# Danio rerio ddc (Aromatic-L-amino-acid decarboxylase)

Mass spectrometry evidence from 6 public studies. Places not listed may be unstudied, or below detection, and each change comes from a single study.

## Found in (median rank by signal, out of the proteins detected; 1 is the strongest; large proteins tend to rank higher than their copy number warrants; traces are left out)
gastrointestinal tract — rank 480 of 1700 (1 study)
PAC2 cells — rank 970 of 6400 (1 study)
gut — rank 310 of 480 (1 study)
larval trunk — rank 1900 of 5700 (1 study)
atrium — rank 3000 of 5300 (1 study)
liver — rank 3200 of 5200 (1 study)

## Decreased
zebrafish PAC2 embryonic cell line cultured cells | day 28 (late stationary phase) vs day 4 (early exponential phase) | 2.1x (n=3)
zebrafish PAC2 embryonic cell line cultured cells | day 18 (early stationary phase) vs day 7 (mid-exponential phase) | 1.5x (n=3)